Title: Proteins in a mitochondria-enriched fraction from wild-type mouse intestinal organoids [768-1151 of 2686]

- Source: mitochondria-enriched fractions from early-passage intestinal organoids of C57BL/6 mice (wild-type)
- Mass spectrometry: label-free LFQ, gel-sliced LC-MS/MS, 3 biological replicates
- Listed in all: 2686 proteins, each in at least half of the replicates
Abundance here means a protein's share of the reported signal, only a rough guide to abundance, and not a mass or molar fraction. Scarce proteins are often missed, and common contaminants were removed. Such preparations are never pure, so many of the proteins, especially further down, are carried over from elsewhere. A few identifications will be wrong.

rank,symbol,amount (%),seen_in,usual_location
768,Pycard,0.017,3/3,cytoplasm and inflammasome
769,Ces2g,0.017,3/3,
770,Pgrmc2,0.017,3/3,membrane and nucleus
771,Fkbp4,0.017,3/3,cytoplasm and cytosol
772,Eif5b,0.017,3/3,cytoplasm
773,Idh3a,0.017,3/3,mitochondrion
774,Vamp3,0.017,3/3,early endosome membrane and recycling endosome membrane
775,Vps35,0.017,3/3,cytoplasm and membrane
776,Ddb1,0.016,3/3,cytoplasm and nucleus
777,Tor1aip2,0.016,3/3,endoplasmic reticulum and nucleus
778,Ckap5,0.016,3/3,cytoplasm and cytoskeleton
779,G3bp1,0.016,3/3,cytoplasm and cytosol
780,Ndufs8,0.016,3/3,mitochondrion
781,Cdhr2,0.016,3/3,apical cell membrane and cell projection
782,Tnpo1,0.016,3/3,cytoplasm and nucleus
783,Sfpq,0.016,3/3,nucleus and cytoplasm
784,Nbas,0.016,3/3,
785,Myo7a,0.016,3/3,cytoplasm and cell cortex
786,Acaa1a,0.016,3/3,peroxisome
787,Gstt3,0.016,3/3,cytoplasm
788,Asns,0.016,3/3,
789,Cnnm4,0.016,3/3,cell membrane
790,Asah2,0.016,3/3,cell membrane and membrane raft
791,Iars2,0.016,3/3,mitochondrion
792,Eps8,0.016,3/3,cytoplasm and cell cortex
793,Pdk1,0.016,3/3,mitochondrion
794,Cobl,0.016,3/3,cell membrane and cytoplasm
795,Misp,0.016,3/3,cell junction and focal adhesion
796,Psmc5,0.016,3/3,cytoplasm and nucleus
797,Igf2bp3,0.016,3/3,nucleus and cytoplasm
798,Mif,0.016,3/3,secreted and cytoplasm
799,Yme1l1,0.016,3/3,mitochondrion
800,Pafah1b3,0.016,3/3,cytoplasm
801,Caprin1,0.016,3/3,cytoplasm and cytoplasmic ribonucleoprotein granule
802,Dad1,0.016,3/3,endoplasmic reticulum
803,Mcm3,0.016,3/3,nucleus and chromosome
804,Acss2,0.015,3/3,cytoplasm and cytosol
805,Scrib,0.015,3/3,cell membrane and cell junction
806,Pitrm1,0.015,3/3,mitochondrion
807,Rab18,0.015,3/3,endoplasmic reticulum and Golgi
808,Stxbp2,0.015,3/3,
809,Surf4,0.015,3/3,endoplasmic reticulum and Golgi
810,Naaladl1,0.015,3/3,apical cell membrane
811,Bax,0.015,3/3,mitochondrion and cytoplasm
812,Rps26,0.015,3/3,cytoplasm and cytosol
813,Tomm20,0.015,3/3,mitochondrion
814,Faah,0.015,3/3,endoplasmic reticulum and Golgi
815,Erp44,0.015,3/3,endoplasmic reticulum
816,Me2,0.015,3/3,mitochondrion
817,Sf3b3,0.015,3/3,nucleus
818,Vapb,0.015,3/3,endoplasmic reticulum
819,Ccdc47,0.015,3/3,endoplasmic reticulum and rough endoplasmic reticulum membrane
820,Grpel1,0.015,3/3,mitochondrion
821,Plaa,0.015,3/3,nucleus and cytoplasm
822,Rpl15,0.015,3/3,cytoplasm
823,Kif13b,0.015,3/3,
824,Mapk13,0.015,3/3,
825,Asph,0.015,3/3,endoplasmic reticulum and sarcoplasmic reticulum membrane
826,Cyp2c55,0.015,3/3,endoplasmic reticulum and microsome membrane
827,Cdc42bpb,0.015,3/3,cytoplasm and cell membrane
828,Atp6v1b2,0.015,3/3,apical cell membrane and melanosome
829,Arfip1,0.015,3/3,Golgi
830,Rplp1,0.015,3/3,
831,Slc3a1,0.015,3/3,cell membrane and apical cell membrane
832,Mavs,0.015,3/3,mitochondrion and peroxisome
833,Psmd14,0.015,3/3,
834,Sec61b,0.015,3/3,endoplasmic reticulum
835,Ebp,0.015,3/3,endoplasmic reticulum and nucleus
836,Abcd1,0.015,3/3,peroxisome and mitochondrion
837,Ndufb7,0.015,3/3,mitochondrion
838,Dnm1,0.015,3/3,cell membrane and membrane
839,Afdn,0.015,3/3,cell junction and adherens junction
840,Sdhc,0.015,3/3,mitochondrion
841,Eftud2,0.015,3/3,nucleus
842,Snx9,0.015,3/3,cytoplasmic vesicle membrane and cell membrane
843,Rpl18a,0.015,3/3,cytoplasm
844,Etf1,0.015,3/3,cytoplasm
845,Cyp4f14,0.015,3/3,endoplasmic reticulum and microsome membrane
846,Ndufb3,0.015,3/3,mitochondrion
847,Reg3b,0.015,3/3,secreted
848,Psmd12,0.014,3/3,
849,Fbp1,0.014,3/3,
850,Dync1i2,0.014,3/3,cytoplasm and cytoskeleton
851,Aldh1a7,0.014,3/3,cytoplasm
852,Arhgef16,0.014,3/3,cytoplasm
853,Bag6,0.014,3/3,cytoplasm and cytosol
854,Gvin1,0.014,3/3,cytoplasm and cytosol
855,Akr7a2,0.014,3/3,mitochondrion and Golgi
856,Lgals9,0.014,3/3,cytoplasm and nucleus
857,Ptges2,0.014,3/3,Golgi and nucleus
858,Rpl23,0.014,3/3,cytoplasm
859,Plcd1,0.014,3/3,
860,Smim24,0.014,3/3,membrane
861,Eif6,0.014,3/3,cytoplasm and nucleus
862,Dhodh,0.014,3/3,mitochondrion
863,Tomm22,0.014,3/3,mitochondrion
864,Syncrip,0.014,3/3,nucleus and nucleoplasm
865,Srp68,0.014,3/3,cytoplasm and nucleus
866,Utrn,0.014,3/3,
867,Exoc3l4,0.014,3/3,
868,Eif3f,0.014,3/3,cytoplasm
869,Eml4,0.014,3/3,cytoplasm and cytoskeleton
870,Dlg1,0.014,3/3,cell membrane and basolateral cell membrane
871,Dpyd,0.014,3/3,cytoplasm
872,Hdhd3,0.014,3/3,
873,Mark2,0.014,3/3,cell membrane and lateral cell membrane
874,Esyt2,0.014,3/3,cell membrane and endoplasmic reticulum
875,Ssr1,0.014,3/3,endoplasmic reticulum
876,Cth,0.014,3/3,cytoplasm
877,Clptm1,0.014,3/3,membrane
878,Fbp2,0.014,3/3,cell junction and cytoplasm
879,Mtx2,0.014,3/3,mitochondrion
880,Papss1,0.014,3/3,
881,Mcm5,0.014,3/3,nucleus and chromosome
882,Ppp1ca,0.014,3/3,cytoplasm and nucleus
883,Ugt2a3,0.014,3/3,membrane
884,Coro1c,0.014,3/3,cell membrane and cell projection
885,Gsto1,0.014,3/3,cytoplasm and cytosol
886,Septin5,0.014,3/3,cytoplasm and cytoskeleton
887,Prkaca,0.014,3/3,cytoplasm and cell membrane
888,Nars1,0.014,3/3,cytoplasm
889,Hk1,0.014,3/3,mitochondrion and cytoplasm
890,Slc16a1,0.014,3/3,cell membrane and basolateral cell membrane
891,Birc6,0.014,3/3,Golgi and endosome
892,Msra,0.014,3/3,mitochondrion and cytoplasm
893,Xdh,0.014,3/3,cytoplasm and peroxisome
894,Usp10,0.014,3/3,cytoplasm and nucleus
895,Tmed4,0.014,3/3,endoplasmic reticulum
896,Magt1,0.013,3/3,cell membrane and endoplasmic reticulum
897,Ndufv3,0.013,3/3,
898,Mtnd5,0.013,3/3,mitochondrion
899,Psmd13,0.013,3/3,
900,Slc27a2,0.013,3/3,endoplasmic reticulum and peroxisome
901,Farsb,0.013,3/3,cytoplasm
902,Eef1b,0.013,3/3,
903,Arpc5,0.013,3/3,cytoplasm and cytoskeleton
904,Nup93,0.013,3/3,nucleus and nuclear pore complex
905,Tm9sf3,0.013,3/3,membrane
906,Yes1,0.013,3/3,cell membrane and cytoplasm
907,Mcm2,0.013,3/3,nucleus and chromosome
908,Septin7,0.013,3/3,cytoplasm and chromosome
909,Cd2ap,0.013,3/3,cytoplasm and cytoskeleton
910,Akr1a1,0.013,3/3,cytoplasm and cytosol
911,Akr1c19,0.013,3/3,
912,Ap2a1,0.013,3/3,cell membrane and membrane
913,Mccc1,0.013,3/3,mitochondrion
914,Txn,0.013,3/3,nucleus and cytoplasm
915,Nipsnap1,0.013,3/3,mitochondrion
916,Ruvbl2,0.013,3/3,nucleus and nucleoplasm
917,Lamp1,0.013,3/3,lysosome and endosome membrane
918,Macroh2a1,0.013,3/3,nucleus and chromosome
919,Rps6ka3,0.013,3/3,nucleus and cytoplasm
920,Rps21,0.013,3/3,cytoplasm and cytosol
921,Hint1,0.013,3/3,cytoplasm and nucleus
922,Ddx6,0.013,3/3,cytoplasm and p-body
923,Acot2,0.013,3/3,mitochondrion
924,Mcm6,0.013,3/3,nucleus and chromosome
925,Mal2,0.013,3/3,cell membrane and apical cell membrane
926,Ruvbl1,0.013,3/3,nucleus and nucleoplasm
927,Ywhaq,0.013,3/3,cytoplasm
928,Acot13,0.013,3/3,cytoplasm and cytosol
929,Ptrh2,0.013,3/3,mitochondrion
930,Ndufs6,0.013,3/3,mitochondrion
931,Nadk2,0.013,3/3,mitochondrion
932,Psmd5,0.013,3/3,
933,Hnrnpl,0.013,3/3,nucleus and nucleoplasm
934,Hectd3,0.013,3/3,cytoplasm and perinuclear region
935,Idh3b,0.012,3/3,
936,Dync1li1,0.012,3/3,cytoplasm and chromosome
937,Rpl30,0.012,3/3,cytoplasm
938,Lamp2,0.012,3/3,lysosome and endosome membrane
939,Ca9,0.012,3/3,nucleus and nucleolus
940,Mybbp1a,0.012,3/3,nucleus and nucleolus
941,Dhrs7b,0.012,3/3,endoplasmic reticulum
942,Dbi,0.012,3/3,endoplasmic reticulum and Golgi
943,Micu1,0.012,3/3,mitochondrion
944,Prkca,0.012,3/3,cytoplasm and cell membrane
945,Ndufa7,0.012,3/3,mitochondrion
946,Vasp,0.012,3/3,cytoplasm and cytoskeleton
947,Glg1,0.012,3/3,cell membrane and Golgi
948,Srprb,0.012,3/3,endoplasmic reticulum
949,Trpm4,0.012,3/3,cell membrane and endoplasmic reticulum
950,Tmod3,0.012,3/3,cytoplasm and cytoskeleton
951,Gspt1,0.012,3/3,
952,Idh3g,0.012,3/3,mitochondrion
953,Abcb8,0.012,3/3,mitochondrion
954,Coq9,0.012,3/3,mitochondrion
955,Agps,0.012,3/3,peroxisome
956,Rala,0.012,3/3,cell membrane and cleavage furrow
957,Serbp1,0.012,3/3,cytoplasm and nucleus
958,Hspg2,0.012,3/3,
959,Ddi2,0.012,3/3,cytoplasm and cytosol
960,Lin7c,0.012,3/3,cell membrane and basolateral cell membrane
961,Rhot1,0.012,3/3,mitochondrion
962,Naip1,0.012,3/3,
963,Drg1,0.012,3/3,nucleus and cytoplasm
964,Gna13,0.012,3/3,membrane and melanosome
965,Mtx1,0.012,3/3,
966,Mcm4,0.012,3/3,nucleus and chromosome
967,Ptpn6,0.012,3/3,cytoplasm and nucleus
968,Cope,0.012,3/3,cytoplasm and Golgi
969,Ap3d1,0.012,3/3,cytoplasm and Golgi
970,Ehd1,0.012,3/3,recycling endosome membrane and early endosome membrane
971,Tmpo,0.012,3/3,nucleus and chromosome
972,Ppa1,0.012,3/3,cytoplasm
973,Rps28,0.012,3/3,cytoplasm and cytosol
974,Mapre1,0.012,3/3,cytoplasm and cytoskeleton
975,Fn1,0.011,3/3,secreted and extracellular space
976,Micu2,0.011,3/3,mitochondrion
977,Erbin,0.011,3/3,cell junction and hemidesmosome
978,Abr,0.011,3/3,cell projection and dendritic spine
979,Spcs2,0.011,3/3,endoplasmic reticulum
980,Cmpk1,0.011,3/3,nucleus and cytoplasm
981,Atxn2l,0.011,3/3,membrane and cytoplasm
982,Psma7,0.011,3/3,cytoplasm and nucleus
983,Mtor,0.011,3/3,lysosome and endoplasmic reticulum
984,Preb,0.011,3/3,endoplasmic reticulum and nucleus
985,Ahsa1,0.011,3/3,cytoplasm and cytosol
986,Dbt,0.011,3/3,mitochondrion
987,Cgn,0.011,3/3,cell junction and tight junction
988,Snx5,0.011,3/3,endosome and early endosome
989,Abhd14b,0.011,3/3,
990,Map2k2,0.011,3/3,cytoplasm and membrane
991,Epb41,0.011,3/3,
992,Pex6,0.011,3/3,cytoplasm and cytosol
993,Aldh1l1,0.011,3/3,cytoplasm and cytosol
994,Septin11,0.011,3/3,cytoplasm and cytoskeleton
995,Pnpt1,0.011,3/3,cytoplasm and mitochondrion
996,Pgap1,0.011,3/3,endoplasmic reticulum
997,Pcbp2,0.011,3/3,nucleus and cytoplasm
998,Txndc5,0.011,3/3,endoplasmic reticulum
999,Sptlc1,0.011,3/3,endoplasmic reticulum
1000,Ywhag,0.011,3/3,cytoplasm and cytosol
1001,Xpo5,0.011,3/3,nucleus and cytoplasm
1002,Nsfl1c,0.011,3/3,nucleus and Golgi
1003,Fus,0.011,3/3,nucleus
1004,Man1a1,0.011,3/3,Golgi
1005,Stat1,0.011,3/3,cytoplasm and nucleus
1006,Rpl38,0.011,3/3,cytoplasm
1007,Arfgef1,0.011,3/3,cytoplasm and perinuclear region
1008,Eif3g,0.011,3/3,cytoplasm and nucleus
1009,Ywhab,0.011,3/3,cytoplasm and melanosome
1010,Larp1,0.011,3/3,cytoplasm and cytoplasmic granule
1011,Flii,0.011,3/3,nucleus and cytoplasm
1012,Coro1b,0.011,3/3,cytoplasm and cytoskeleton
1013,Camk2d,0.011,3/3,cell membrane and sarcolemma
1014,Rps23,0.011,3/3,cytoplasm and cytosol
1015,Apmap,0.011,3/3,membrane
1016,Mtrex,0.011,3/3,nucleus and nucleoplasm
1017,Plekha6,0.011,3/3,
1018,Rap1a,0.011,3/3,cell membrane and cell junction
1019,Ctnna2,0.011,2/3,cell membrane and cytoplasm
1020,Spg7,0.011,3/3,mitochondrion
1021,Ap2m1,0.011,3/3,cell membrane and membrane
1022,Rpl28,0.011,3/3,cytoplasm
1023,Apoo,0.011,3/3,mitochondrion and endoplasmic reticulum
1024,Dhcr7,0.011,3/3,endoplasmic reticulum
1025,Rab10,0.011,3/3,cytoplasmic vesicle membrane and Golgi
1026,Pdcd6,0.011,3/3,endoplasmic reticulum and cytoplasmic vesicle
1027,Tm9sf2,0.011,3/3,endosome membrane and Golgi
1028,Kars1,0.011,3/3,cytoplasm and cytosol
1029,Psmc3,0.011,3/3,cytoplasm and nucleus
1030,Diaph1,0.011,3/3,cell membrane and cell projection
1031,Rtcb,0.011,3/3,nucleus and cytoplasm
1032,Cyp2j6,0.011,3/3,endoplasmic reticulum and microsome membrane
1033,Srpra,0.011,3/3,endoplasmic reticulum
1034,Hibch,0.011,3/3,mitochondrion
1035,Slc12a7,0.011,3/3,cell membrane
1036,Acsl3,0.011,3/3,mitochondrion and peroxisome
1037,Acads,0.011,3/3,mitochondrion
1038,Mrpl37,0.011,3/3,mitochondrion
1039,Afg2a,0.011,3/3,cytoplasm and mitochondrion
1040,Edc4,0.011,3/3,cytoplasm and p-body
1041,Coasy,0.01,3/3,cytoplasm and mitochondrion
1042,Actr1a,0.01,3/3,cytoplasm and cytoskeleton
1043,Cdc37,0.01,3/3,cytoplasm
1044,Ccar2,0.01,3/3,nucleus and cytoplasm
1045,Cttn,0.01,3/3,cytoplasm and cytoskeleton
1046,Rab1b,0.01,3/3,cytoplasm and membrane
1047,Tmem214,0.01,3/3,endoplasmic reticulum
1048,Pdlim5,0.01,3/3,postsynaptic density and presynapse
1049,Nudc,0.01,3/3,cytoplasm and cytoskeleton
1050,Pmpca,0.01,3/3,mitochondrion
1051,Hk2,0.01,3/3,mitochondrion and cytoplasm
1052,Hexa,0.01,3/3,lysosome
1053,Hsd17b2,0.01,3/3,endoplasmic reticulum
1054,Eif4a3,0.01,3/3,nucleus and cytoplasm
1055,Dsc2,0.01,3/3,cell membrane and cell junction
1056,Pck2,0.01,3/3,mitochondrion
1057,Map7,0.01,3/3,cytoplasm and perinuclear region
1058,Farsa,0.01,3/3,cytoplasm
1059,Tm9sf4,0.01,3/3,membrane and Golgi
1060,Rpl35a,0.01,3/3,cytoplasm
1061,Irgm1,0.01,3/3,Golgi and cell membrane
1062,Dnajc3,0.01,3/3,endoplasmic reticulum
1063,Otub1,0.01,3/3,cytoplasm
1064,Atp5f1e,0.01,3/3,mitochondrion
1065,Afg3l1,0.01,3/3,mitochondrion
1066,Acot11,0.01,3/3,mitochondrion and cytoplasm
1067,Gng12,0.01,3/3,cell membrane
1068,Xpo7,0.01,3/3,cytoplasm and nucleus
1069,Nucb1,0.01,3/3,Golgi and cytoplasm
1070,Bak1,0.01,3/3,mitochondrion
1071,Eif3d,0.01,3/3,cytoplasm
1072,Lamtor1,0.01,3/3,lysosome and late endosome membrane
1073,H2-K1,0.01,3/3,membrane
1074,Smc2,0.01,3/3,nucleus and cytoplasm
1075,Hnrnpc,0.01,3/3,nucleus
1076,Fis1,0.01,3/3,mitochondrion and peroxisome
1077,Sptlc2,0.0099,3/3,endoplasmic reticulum
1078,Me1,0.0099,3/3,cytoplasm
1079,Snx1,0.0099,3/3,endosome membrane and Golgi
1080,Sars1,0.0099,3/3,cytoplasm and nucleus
1081,Ranbp2,0.0098,3/3,nucleus and nuclear pore complex
1082,Abhd11,0.0098,3/3,mitochondrion
1083,Sec24d,0.0098,3/3,
1084,Ddx21,0.0098,3/3,nucleus and nucleolus
1085,Prxl2b,0.0098,3/3,cytoplasm and cytosol
1086,Sco1,0.0098,3/3,mitochondrion
1087,Glrx3,0.0098,3/3,cytoplasm and cytosol
1088,Lasp1,0.0098,3/3,cytoplasm and cell cortex
1089,Psmc1,0.0097,3/3,cytoplasm and nucleus
1090,Abcb7,0.0097,3/3,mitochondrion
1091,Coro7,0.0097,3/3,Golgi and cytoplasmic vesicle
1092,Atad1,0.0096,3/3,mitochondrion and peroxisome
1093,F11r,0.0096,2/3,cell junction and tight junction
1094,Pdlim1,0.0096,3/3,cytoplasm and cytoskeleton
1095,Rpl32,0.0096,3/3,cytoplasm
1096,Anxa7,0.0095,3/3,
1097,Pi4ka,0.0095,3/3,cytoplasm and cell membrane
1098,Dnaja2,0.0095,3/3,membrane
1099,Synj2bp,0.0095,3/3,mitochondrion and cytoplasm
1100,Slc25a4,0.0095,3/3,mitochondrion and membrane
1101,Hacd3,0.0095,3/3,endoplasmic reticulum
1102,Coa3,0.0095,3/3,mitochondrion
1103,Elavl1,0.0094,3/3,cytoplasm and nucleus
1104,Faf2,0.0094,3/3,cytoplasm and lipid droplet
1105,Gnas,0.0094,3/3,cell membrane
1106,Pitpna,0.0094,3/3,cytoplasm and nucleus
1107,Prpf19,0.0093,3/3,nucleus and nucleoplasm
1108,Snrpd1,0.0093,2/3,cytoplasm and cytosol
1109,Sult1d1,0.0093,3/3,cytoplasm
1110,Nono,0.0093,3/3,nucleus and nucleolus
1111,Stat3,0.0093,3/3,cytoplasm and nucleus
1112,Mrpl12,0.0093,3/3,mitochondrion
1113,Htatip2,0.0093,3/3,
1114,Pabpc4,0.0093,3/3,
1115,Sec23ip,0.0093,3/3,cytoplasmic vesicle and copii-coated vesicle membrane
1116,Rps27,0.0093,3/3,cytoplasm and nucleus
1117,Adgrg7,0.0092,3/3,membrane
1118,Ppp1cb,0.0092,3/3,cytoplasm and nucleus
1119,Tmed9,0.0092,3/3,endoplasmic reticulum and Golgi
1120,Dera,0.0092,3/3,cytoplasm and cytoplasmic granule
1121,Ddx46,0.0091,3/3,nucleus and cajal body
1122,Prkg2,0.0091,3/3,apical cell membrane and cell membrane
1123,Plekha5,0.0091,3/3,
1124,Cldn7,0.0091,3/3,cell membrane and basolateral cell membrane
1125,Rps24,0.0091,3/3,cytoplasm and nucleus
1126,Gucy2c,0.0091,3/3,cell membrane and endoplasmic reticulum
1127,Srp72,0.0091,3/3,
1128,Ipo9,0.009,3/3,cytoplasm and nucleus
1129,Pex1,0.009,3/3,cytoplasm and cytosol
1130,Cul1,0.009,3/3,
1131,Pex14,0.009,3/3,peroxisome
1132,Arhgap18,0.009,3/3,cytoplasm
1133,Sf3a1,0.009,3/3,nucleus
1134,Pcyox1,0.009,3/3,lysosome
1135,Hnrnpa1,0.0089,3/3,nucleus and cytoplasm
1136,Fkbp3,0.0089,3/3,nucleus
1137,Cotl1,0.0089,3/3,cytoplasm and cytoskeleton
1138,Stk24,0.0089,3/3,cytoplasm and nucleus
1139,Rbbp7,0.0089,3/3,nucleus
1140,Arf4,0.0089,3/3,Golgi and membrane
1141,Stx12,0.0089,3/3,endosome membrane and Golgi
1142,Slc4a4,0.0088,3/3,basolateral cell membrane and cell membrane
1143,Casp8,0.0088,3/3,cytoplasm and nucleus
1144,Pmpcb,0.0088,3/3,mitochondrion
1145,Mpc2,0.0088,3/3,mitochondrion
1146,Ttll12,0.0088,3/3,cytoplasm and midbody
1147,Ilvbl,0.0088,3/3,endoplasmic reticulum
1148,Supt5h,0.0088,3/3,nucleus
1149,Mrps27,0.0087,3/3,cytoplasm and mitochondrion
1150,Rock2,0.0087,3/3,cytoplasm and cell membrane
1151,Alcam,0.0087,3/3,cell membrane and cell projection